**Serum metabolites in human colorectal cancer patients compared with healthy controls**

Fasting serum from people with colorectal cancer was compared with serum from people whose colonoscopy showed no cancer or polyps. The groups were matched for age and sex. A targeted hydrophilic-interaction LC-MS/MS panel covering about 150 polar metabolites from 25 pathways was used to look for blood markers that could help detect the cancer.

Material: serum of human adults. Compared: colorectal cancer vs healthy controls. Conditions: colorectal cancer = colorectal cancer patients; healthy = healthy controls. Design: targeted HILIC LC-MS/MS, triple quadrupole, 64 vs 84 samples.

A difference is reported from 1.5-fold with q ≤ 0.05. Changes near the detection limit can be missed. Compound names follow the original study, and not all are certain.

Of 112 compounds compared, 2 were higher and none lower in “colorectal cancer” than in “healthy”.

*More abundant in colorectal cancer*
Glycochenodeoxycholic acid: 2.4x; Glycocholic acid: 2.3x.

Both metabolites are glycine-conjugated primary bile acids, made in the liver and recycled through the gut. Serum bile acid levels vary widely between individuals and with liver and biliary function, so a few patients can carry much of the difference. Liver involvement or bile duct obstruction in some cancer patients could contribute.